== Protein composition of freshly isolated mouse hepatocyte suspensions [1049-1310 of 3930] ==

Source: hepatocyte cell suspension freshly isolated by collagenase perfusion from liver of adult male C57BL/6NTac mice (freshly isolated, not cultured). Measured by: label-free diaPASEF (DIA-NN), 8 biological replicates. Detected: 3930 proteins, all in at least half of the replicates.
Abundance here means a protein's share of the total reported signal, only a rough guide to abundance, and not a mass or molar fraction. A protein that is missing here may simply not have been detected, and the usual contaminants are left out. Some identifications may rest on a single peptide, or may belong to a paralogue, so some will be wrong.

Cirbp [P60824]: 130 ppm; Commd9 [Q8K2Q0]: 130 ppm; Znf706 [Q9D115]: 130 ppm; Aco1 [P28271]: 130 ppm; Slc44a1 [Q6X893]: 130 ppm; Lypla1 [P97823]: 130 ppm; Stam2 [O88811]: 130 ppm; Pcmt1 [P23506]: 130 ppm; Bet1 [O35623]: 130 ppm; Optn [Q8K3K8]: 130 ppm; Nipsnap1 [O55125]: 130 ppm; Hgs [Q99LI8]: 130 ppm; Phyh [O35386]: 130 ppm; Grsf1 [Q8C5Q4]: 130 ppm; Ppp1r12a [Q9DBR7]: 130 ppm; Dstn [Q9R0P5]: 130 ppm; Clec4g [Q8BNX1]: 130 ppm; Cd36 [Q08857]: 130 ppm; Csnk2b [P67871]: 130 ppm; Rplp0 [P14869]: 130 ppm.
Ddx5 [Q61656]: 130 ppm; Nup43 [P59235]: 130 ppm; Ctnnd1 [P30999]: 130 ppm; Bloc1s3 [Q5U5M8]: 120 ppm; Ndufa10 [Q99LC3]: 120 ppm; Nop16 [Q9CPT5]: 120 ppm; Ndufb6 [Q3UIU2]: 120 ppm; Pipox [Q9D826]: 120 ppm; Gigyf2 [Q6Y7W8]: 120 ppm; Rab1a [P62821]: 120 ppm; Uncharacterized protein C2orf72 homolog (Q9CYS6): 120 ppm; Snrpa1 [P57784]: 120 ppm; Cdh1 [P09803]: 120 ppm; Pef1 [Q8BFY6]: 120 ppm; Stmn1 [P54227]: 120 ppm; Hcls1 [P49710]: 120 ppm; Bnip3 [O55003]: 120 ppm; Cebpa [P53566]: 120 ppm; Pawr [Q925B0]: 120 ppm; Sra1 [Q80VJ2]: 120 ppm.
Adi1 [Q99JT9]: 120 ppm; Eif2a [Q8BJW6]: 120 ppm; Uso1 [Q9Z1Z0]: 120 ppm; Rwdd4 [Q9CPR1]: 120 ppm; Sumf2 [Q8BPG6]: 120 ppm; Rcn2 [Q8BP92]: 120 ppm; Fabp2 [P55050]: 120 ppm; Apoo [Q9DCZ4]: 120 ppm; Hnrnpm [Q9D0E1]: 120 ppm; Rbm14 [Q8C2Q3]: 120 ppm; Rpl11 [Q9CXW4]: 120 ppm; Cnpy4 [Q8BQ47]: 120 ppm; Tspan9 [Q8BJU2]: 120 ppm; Fez2 [Q6TYB5]: 120 ppm; UPF0488 protein C8orf33 homolog (Q3U6N9): 120 ppm; Plin2 [P43883]: 120 ppm; Tecr [Q9CY27]: 120 ppm; Rabep1 [O35551]: 120 ppm; Ddx17 [Q501J6]: 120 ppm; Nhp2 [Q9CRB2]: 120 ppm.
Mpst [Q99J99]: 120 ppm; Gcc2 [Q8CHG3]: 120 ppm; Clec4f [P70194]: 120 ppm; Ndrg1 [Q62433]: 120 ppm; Tjp1 [P39447]: 120 ppm; Eloc [P83940]: 120 ppm; Gpt [Q8QZR5]: 120 ppm; Zcchc8 [Q9CYA6]: 120 ppm; Acox2 [Q9QXD1]: 120 ppm; Zc3h18 [Q0P678]: 120 ppm; Polr2j [O08740]: 120 ppm; Aadat [Q9WVM8]: 120 ppm; Elob [P62869]: 120 ppm; Afdn [Q9QZQ1]: 120 ppm; Mrpl55 [Q9CZ83]: 120 ppm; Aifm1 [Q9Z0X1]: 120 ppm; Ssu72 [Q9CY97]: 120 ppm; Zfand6 [Q9DCH6]: 120 ppm; Atp6v1f [Q9D1K2]: 120 ppm; Rps16 [P14131]: 120 ppm.
Ppp1r12c [Q3UMT1]: 120 ppm; Aip [O08915]: 120 ppm; Got1 [P05201]: 110 ppm; Igkc [P01837]: 110 ppm; Lgals3bp [Q07797]: 110 ppm; Dhdh [Q9DBB8]: 110 ppm; Gfm1 [Q8K0D5]: 110 ppm; Myef2 [Q8C854]: 110 ppm; Rpl35 [Q6ZWV7]: 110 ppm; Ndufb9 [Q9CQJ8]: 110 ppm; Ide [Q9JHR7]: 110 ppm; Hspb1 [P14602]: 110 ppm; Ifit3 [Q64345]: 110 ppm; Pqbp1 [Q91VJ5]: 110 ppm; Nherf2 [Q9JHL1]: 110 ppm; Smndc1 [Q8BGT7]: 110 ppm; Clpx [Q9JHS4]: 110 ppm; Abca7 [Q91V24]: 110 ppm, found in 7 of 8; Zc3h4 [Q6ZPZ3]: 110 ppm; Tpp1 [O89023]: 110 ppm.
Paics [Q9DCL9]: 110 ppm; Gstm2 [P15626]: 110 ppm; Bckdha [P50136]: 110 ppm; Snd1 [Q78PY7]: 110 ppm; Rab5c [P35278]: 110 ppm; Pnpla8 [Q8K1N1]: 110 ppm; Rps29 [P62274]: 110 ppm; Hmgb2/Hmgb1 [P30681]: 110 ppm; Pon3 [Q62087]: 110 ppm; Marcksl1 [P28667]: 110 ppm; Ugt2a3 [Q8BWQ1]: 110 ppm; Acsl5 [Q8JZR0]: 110 ppm; Pnp [P23492]: 110 ppm; Atp5pb [Q9CQQ7]: 110 ppm; Dynlrb1 [P62627]: 110 ppm; Slc22a27 [Q76M72]: 110 ppm, found in 7 of 8; Golga3 [P55937]: 110 ppm; Rps9 [Q6ZWN5]: 110 ppm; Mrpl54 [Q9CPW3]: 110 ppm; Akr1c13 [Q8VC28]: 110 ppm.
Slain2 [Q8CI08]: 110 ppm; Bet1l [O35153]: 110 ppm; Rab1b [Q9D1G1]: 110 ppm; Rpl7a [P12970]: 110 ppm; Ogdh [Q60597]: 110 ppm; Znrf2 [Q71FD5]: 110 ppm; Psmc2 [P46471]: 110 ppm; Rps27l [Q6ZWY3]: 110 ppm; Ap1b1/Ap2b1 [O35643]: 110 ppm; Shtn1 [Q8K2Q9]: 110 ppm; Rpl23 [P62830]: 110 ppm; Itm2b [O89051]: 110 ppm; Nucb2 [P81117]: 110 ppm; Pck1 [Q9Z2V4]: 110 ppm; Nit2 [Q9JHW2]: 110 ppm; Pcbp2 [Q61990]: 110 ppm; Pea15 [Q62048]: 110 ppm; Ranbp3 [Q9CT10]: 110 ppm; Nedd8 [P29595]: 110 ppm, found in 7 of 8; Cd38 [P56528]: 110 ppm.
Cyp2c50 [Q91X77]: 110 ppm; Mttp [O08601]: 110 ppm; Dpys [Q9EQF5]: 110 ppm; Cyb5r3 [Q9DCN2]: 110 ppm; MLV-related proviral Env polyprotein (P10404): 110 ppm; Psmc4 [P54775]: 110 ppm; Pcca [Q91ZA3]: 100 ppm; Kynu [Q9CXF0]: 100 ppm; Tmt1b [Q9DD20]: 100 ppm; Pts [Q9R1Z7]: 100 ppm; Rtn4 [Q99P72]: 100 ppm; Gbe1 [Q9D6Y9]: 100 ppm; Clmn [Q8C5W0]: 100 ppm; Acsm5 [Q8BGA8]: 100 ppm; Ywhag/Ywhae/Ywhaz/… [P61982]: 100 ppm; Tdrp [Q8C5P7]: 100 ppm; Gm4952 [Q5FW57]: 100 ppm; Tmcc1 [Q69ZZ6]: 100 ppm; Aven [Q9D9K3]: 100 ppm; Lin7c/Lin7a [O88952]: 100 ppm.
Nucks1 [Q80XU3]: 100 ppm; Rbm42 [Q91V81]: 100 ppm; Ig alpha chain C region (P01878): 100 ppm; Tstd3 [Q9D0B5]: 100 ppm; Nup98 [Q6PFD9]: 100 ppm; Gpt2 [Q8BGT5]: 100 ppm; Mettl26 [Q9DCS2]: 100 ppm; Gstt1 [Q64471]: 100 ppm; Gaa [P70699]: 100 ppm; Rabif [Q91X96]: 100 ppm; Enpp4 [Q8BTJ4]: 100 ppm; Ptges2 [Q8BWM0]: 100 ppm; Coq7 [P97478]: 100 ppm; G3bp2 [P97379]: 100 ppm; Rps4x [P62702]: 100 ppm; Rcn1 [Q05186]: 100 ppm; Mtus1 [Q5HZI1]: 100 ppm; Cyp3a11 [Q64459]: 100 ppm; Sar1b [Q9CQC9]: 100 ppm; Mecr [Q9DCS3]: 100 ppm.
Lgals9 [O08573]: 100 ppm; Phpt1 [Q9DAK9]: 100 ppm; Top1 [Q04750]: 100 ppm; Lsm4 [Q9QXA5]: 100 ppm; Rdh7 [O88451]: 100 ppm; Echdc2 [Q3TLP5]: 99 ppm; Sh3bgrl3 [Q91VW3]: 99 ppm; Wdr33 [Q8K4P0]: 99 ppm; Vwa8 [Q8CC88]: 99 ppm; Abat [P61922]: 99 ppm; Fnbp1l [Q8K012]: 99 ppm; Fam114a2 [Q8VE88]: 99 ppm; Mrps7 [Q80X85]: 99 ppm; Dnaja1 [P63037]: 99 ppm; Reep6 [Q9JM62]: 99 ppm; Sucla2 [Q9Z2I9]: 99 ppm; Ddc [O88533]: 99 ppm; Abcd3 [P55096]: 99 ppm; Hp1bp3 [Q3TEA8]: 98 ppm; Dnajb2 [Q9QYI5]: 98 ppm.
Eif4a1 [P60843]: 98 ppm; UPF0449 protein C19orf25 homolog (Q9D7E4): 98 ppm; Ubfd1 [Q78JW9]: 98 ppm; Hal [P35492]: 98 ppm; Hsd3b5 [Q61694]: 98 ppm; Pbdc1 [Q9D0B6]: 98 ppm; Son [Q9QX47]: 98 ppm; Chdh [Q8BJ64]: 98 ppm; Rps7 [P62082]: 98 ppm; Ttc1 [Q91Z38]: 97 ppm; Ube2a [Q9Z255]: 97 ppm; Selenof [Q9ERR7]: 97 ppm; Selenbp1/Selenbp2 [P17563]: 97 ppm; Igfbp4 [P47879]: 97 ppm; Ehhadh [Q9DBM2]: 97 ppm; Pm20d1 [Q8C165]: 97 ppm; Mtarc2 [Q922Q1]: 96 ppm; Sephs2 [P97364]: 96 ppm; Rdx [P26043]: 96 ppm; Ebna1bp2 [Q9D903]: 96 ppm.
Hnrnpu [Q8VEK3]: 96 ppm; Tom1l2 [Q5SRX1]: 96 ppm; Pgam1 [Q9DBJ1]: 96 ppm; Cdkn1b [P46414]: 95 ppm; Sec63 [Q8VHE0]: 95 ppm; Sfpq [Q8VIJ6]: 95 ppm; Nup50 [Q9JIH2]: 95 ppm; Rnf25 [Q9QZR0]: 95 ppm; Aldh1b1 [Q9CZS1]: 95 ppm; Adhfe1 [Q8R0N6]: 95 ppm; Cpox [P36552]: 95 ppm; Mybbp1a [Q7TPV4]: 95 ppm; Iqgap2 [Q3UQ44]: 94 ppm; Pls3 [Q99K51]: 94 ppm; Gjb1 [P28230]: 94 ppm; Ywhae [P62259]: 94 ppm; Glod4 [Q9CPV4]: 94 ppm; Bnip3l [Q9Z2F7]: 94 ppm; Arf3/Arf1 [P61205]: 94 ppm; Tpd52l1 [O54818]: 94 ppm.
Apob [E9Q414]: 94 ppm; Eif3a [P23116]: 94 ppm; Fgb [Q8K0E8]: 94 ppm; Dab2 [P98078]: 94 ppm; Cndp2 [Q9D1A2]: 94 ppm; Hspa1l/Hspa2/Hspa1b/… [P16627]: 93 ppm; Aarsd1 [Q3THG9]: 93 ppm; Hfe [P70387]: 93 ppm; Matr3 [Q8K310]: 93 ppm; Hprt1 [P00493]: 93 ppm; Lifr [P42703]: 93 ppm; Apoc1 [P34928]: 93 ppm, found in 7 of 8; Golga7 [Q91W53]: 92 ppm; Pcbd2 [Q9CZL5]: 92 ppm; Nudcd2 [Q9CQ48]: 92 ppm; Lad1 [P57016]: 92 ppm; Arhgdia [Q99PT1]: 92 ppm; Gyg1 [Q9R062]: 92 ppm; Dtnbp1 [Q91WZ8]: 92 ppm; Rpl27 [P61358]: 92 ppm.
Eif2b4 [Q61749]: 92 ppm; Glmp [Q9JHJ3]: 92 ppm.